Title: Effect of scruff stress on mdx mouse plasma metabolites (Mus musculus)

The mdx mouse lacks dystrophin and models Duchenne muscular dystrophy. Mild stress causes prolonged inactivity and raised corticosterone in these mice. Adult male mdx mice were scruffed by hand for 30 seconds and killed 30 minutes later, then compared with mdx mice killed without handling. EDTA plasma was taken by cardiac puncture and measured with a targeted negative-mode LC-MS panel.

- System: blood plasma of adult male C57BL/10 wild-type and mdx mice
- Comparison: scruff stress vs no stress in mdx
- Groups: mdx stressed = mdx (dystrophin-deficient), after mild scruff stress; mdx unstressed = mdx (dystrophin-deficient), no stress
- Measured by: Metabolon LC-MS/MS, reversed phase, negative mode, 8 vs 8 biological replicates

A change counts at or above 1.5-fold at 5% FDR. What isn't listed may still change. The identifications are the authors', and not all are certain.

Of 26 compounds tested, 8 were higher and none lower in “mdx stressed” than in “mdx unstressed”.

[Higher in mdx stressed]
Anserine: 4.2×, 8/8 agree; 3-Methyl-2-oxopentanoic acid: 2.9×, 8/8 agree; 12,13-DiHOME: 2.8×, 4/4 agree; 4-Methyl-2-oxopentanoic acid: 2.7×, 8/8 agree; Linoleoyl ethanolamide: 2.6×, 8/8 agree; Inosine: 2.3×, 8/8 agree; Linoleic acid: 2×, 8/8 agree; N-Oleoyltaurine: 1.8×, 8/8 agree.

Anserine, a dipeptide stored in muscle, rises with stress, as do the keto acids formed from isoleucine and leucine. Linoleate, its diol product 12,13-DiHOME and linoleoyl ethanolamide also rise, which points to release of linoleic acid and its metabolism.